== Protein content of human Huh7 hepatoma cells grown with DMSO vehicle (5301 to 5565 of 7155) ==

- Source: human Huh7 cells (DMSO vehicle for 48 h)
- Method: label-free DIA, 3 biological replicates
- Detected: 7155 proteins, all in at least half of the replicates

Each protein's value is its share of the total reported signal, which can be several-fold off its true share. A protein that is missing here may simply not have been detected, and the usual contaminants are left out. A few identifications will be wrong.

Rank,Gene name,Share (ppm),Seen in
5301,SPINDOC,17,3/3
5302,DFFB,17,3/3
5303,SLC39A14,17,3/3
5304,PATJ,17,3/3
5305,EIF4EBP2,17,3/3
5306,RPP14,17,3/3
5307,BACC1,17,3/3
5308,SIN3B,17,3/3
5309,THEM4,17,3/3
5310,PROM1,17,3/3
5311,KDM4A,17,3/3
5312,KIF1C,17,3/3
5313,CORO1A,17,3/3
5314,TNFRSF12A,17,3/3
5315,ING3,17,3/3
5316,BRPF1,17,3/3
5317,STX17,17,3/3
5318,PPP1R12C,17,3/3
5319,KAT2A,17,3/3
5320,EPB41L5,17,3/3
5321,MED19,17,3/3
5322,XPO6,17,3/3
5323,NDE1,17,3/3
5324,FBXL15,17,2/3
5325,ARHGAP35,17,3/3
5326,HPS5,17,3/3
5327,TRIB1,17,3/3
5328,KAT8,17,3/3
5329,TRAPPC12,17,3/3
5330,MSMO1,17,3/3
5331,BDH2,17,3/3
5332,UGGT2,17,3/3
5333,SRGAP1,17,3/3
5334,ZNF574,17,3/3
5335,MIOS,17,3/3
5336,CALHM2,17,3/3
5337,C4A,17,3/3
5338,CIBAR1,17,3/3
5339,YAF2,17,3/3
5340,TIMM10B,17,3/3
5341,MLST8,17,3/3
5342,SLC1A4,17,3/3
5343,INTS6,17,3/3
5344,DPYSL4,17,3/3
5345,CELSR2,17,3/3
5346,DHTKD1,17,3/3
5347,RFX5,17,3/3
5348,MSLN,17,3/3
5349,TUT7,17,3/3
5350,STX16,17,3/3
5351,SSNA1,17,3/3
5352,TMEM161A,17,3/3
5353,RFLNB,17,3/3
5354,WDR59,17,3/3
5355,CAP2,17,3/3
5356,GK,17,3/3
5357,RXRB,17,3/3
5358,FOXC1,17,3/3
5359,SP1,17,3/3
5360,CTDSPL,17,3/3
5361,SLC38A5,17,3/3
5362,ARB2A,17,3/3
5363,AAMDC,17,3/3
5364,MEX3D,17,3/3
5365,SMARCD3,17,3/3
5366,KDF1,17,3/3
5367,FLVCR1,17,3/3
5368,CBLC,17,3/3
5369,PDLIM2,17,3/3
5370,SLFN5,17,3/3
5371,TBC1D2,17,3/3
5372,POFUT2,17,3/3
5373,SH2D3A,17,3/3
5374,SAV1,17,3/3
5375,EPG5,17,3/3
5376,CRYL1,17,3/3
5377,RASAL2,17,3/3
5378,CST3,17,3/3
5379,JADE1,17,3/3
5380,MOSPD2,17,3/3
5381,HSD17B7,17,3/3
5382,TDRKH,17,3/3
5383,GPALPP1,17,3/3
5384,PRKCI,17,3/3
5385,ARFGEF2,17,3/3
5386,KIAA0930,17,3/3
5387,MIB1,16,3/3
5388,PLD2,16,3/3
5389,PLEKHM2,16,3/3
5390,MMP14,16,3/3
5391,NAT1,16,3/3
5392,MPV17L2,16,3/3
5393,ZNFX1,16,3/3
5394,WDR7,16,3/3
5395,ALAD,16,3/3
5396,DTWD2,16,3/3
5397,VPS51,16,3/3
5398,FYTTD1,16,3/3
5399,HKDC1,16,3/3
5400,OGDHL,16,3/3
5401,CYB561,16,3/3
5402,CROCC,16,3/3
5403,TBC1D23,16,3/3
5404,PRAG1,16,3/3
5405,OSBPL5,16,3/3
5406,NCKIPSD,16,3/3
5407,KATNAL1,16,3/3
5408,LRSAM1,16,3/3
5409,ADAT3,16,3/3
5410,L1CAM,16,3/3
5411,MROH1,16,3/3
5412,PLA2G15,16,3/3
5413,MANEA,16,3/3
5414,FAM171A2,16,3/3
5415,MTMR6,16,3/3
5416,BTBD2,16,3/3
5417,TTYH3,16,3/3
5418,DNTTIP1,16,3/3
5419,RUSC1,16,3/3
5420,B4GALT1,16,3/3
5421,GMPR,16,3/3
5422,VWA5A,16,3/3
5423,MTMR14,16,3/3
5424,SLC25A36,16,3/3
5425,RABGAP1,16,3/3
5426,CEP97,16,3/3
5427,B3GNT2,16,3/3
5428,CRYM,16,3/3
5429,INSR,16,3/3
5430,FASTKD5,16,3/3
5431,BLOC1S3,16,3/3
5432,TMEM115,16,3/3
5433,RANGRF,16,3/3
5434,BICD1,16,3/3
5435,MYO5C,16,3/3
5436,PLEKHF1,16,3/3
5437,WASHC2A,16,3/3
5438,CHSY1,16,3/3
5439,GLCE,16,3/3
5440,TDRD7,16,3/3
5441,EFR3A,16,3/3
5442,SLC66A3,16,3/3
5443,AMBRA1,16,3/3
5444,TMEM63B,16,3/3
5445,ARAP3,16,3/3
5446,STARD3NL,16,3/3
5447,MAN2B1,16,3/3
5448,OPTN,16,3/3
5449,NR2F6,16,3/3
5450,FAM76B,16,3/3
5451,COA1,16,3/3
5452,SLC25A17,16,3/3
5453,SEMA6B,16,3/3
5454,ZNF451,16,3/3
5455,MTMR1,16,3/3
5456,BIRC5,16,3/3
5457,APPL2,16,3/3
5458,SMIM12,16,3/3
5459,MICA,16,3/3
5460,ZFAND5,16,3/3
5461,RABEPK,16,3/3
5462,TMUB2,16,3/3
5463,STX3,16,3/3
5464,DDX59,16,3/3
5465,TAF7,16,3/3
5466,MRM1,16,3/3
5467,TRAPPC11,16,3/3
5468,RYBP,16,3/3
5469,ABAT,16,3/3
5470,ERCC6,16,3/3
5471,CCDC127,16,3/3
5472,TTC5,16,3/3
5473,DOCK6,16,3/3
5474,PAAT,16,3/3
5475,MED4,16,3/3
5476,AHDC1,16,3/3
5477,BCL2L12,16,3/3
5478,SMTN,16,3/3
5479,SERINC3,16,3/3
5480,USP46,16,3/3
5481,LDAF1,16,3/3
5482,WASH6P,16,3/3
5483,RXRA,16,3/3
5484,UBR3,16,3/3
5485,SLC41A3,16,3/3
5486,PIGG,16,3/3
5487,TJAP1,16,3/3
5488,MMADHC,16,3/3
5489,ING1,16,3/3
5490,RNF220,16,3/3
5491,MTRF1L,16,3/3
5492,RP9,16,3/3
5493,VPS41,16,3/3
5494,MARVELD2,16,3/3
5495,AP5B1,16,3/3
5496,PDK1,16,3/3
5497,ATF7,16,3/3
5498,CDC42BPG,16,3/3
5499,ZNF830,16,3/3
5500,CRTC1,16,3/3
5501,TLCD1,16,3/3
5502,WWTR1,16,3/3
5503,SLC15A4,16,3/3
5504,PHKB,16,3/3
5505,SVIP,15,3/3
5506,SLC25A28,15,3/3
5507,RPAP2,15,3/3
5508,THOC7,15,3/3
5509,REPIN1,15,3/3
5510,APC,15,3/3
5511,PPP1R21,15,3/3
5512,TRIO,15,3/3
5513,SPAST,15,3/3
5514,USF2,15,3/3
5515,GALT,15,3/3
5516,BAG4,15,3/3
5517,C19orf47,15,3/3
5518,HMG20B,15,3/3
5519,ATP2A3,15,3/3
5520,ECD,15,3/3
5521,AFAP1,15,3/3
5522,ECSIT,15,3/3
5523,HUS1,15,3/3
5524,FEM1B,15,3/3
5525,RHBDF2,15,3/3
5526,ZNF592,15,3/3
5527,MED11,15,3/3
5528,DCAF10,15,3/3
5529,LDLR,15,3/3
5530,CNOT8,15,3/3
5531,HAUS1,15,3/3
5532,SBF1,15,3/3
5533,TRIM2,15,3/3
5534,TGIF1,15,3/3
5535,CIAO3,15,3/3
5536,PPP2R5A,15,3/3
5537,WDR73,15,3/3
5538,FBXO6,15,3/3
5539,ZNHIT3,15,3/3
5540,DCP1B,15,3/3
5541,PAK6,15,3/3
5542,IQSEC1,15,3/3
5543,PUS7L,15,3/3
5544,SIX4,15,3/3
5545,NEDD1,15,3/3
5546,PACC1,15,3/3
5547,BLOC1S1,15,3/3
5548,PTPN3,15,3/3
5549,RAD17,15,3/3
5550,AKAP11,15,3/3
5551,TSEN15,15,3/3
5552,AADAT,15,3/3
5553,RPS6KA4,15,3/3
5554,PHKA2,15,3/3
5555,PFKFB2,15,3/3
5556,XYLB,15,3/3
5557,KIF14,15,3/3
5558,CTTNBP2NL,15,3/3
5559,ELP6,15,3/3
5560,ACBD6,15,3/3
5561,FSAF1,15,3/3
5562,SYNJ2,15,3/3
5563,UCKL1,15,3/3
5564,LRATD2,15,3/3
5565,DLG5,15,3/3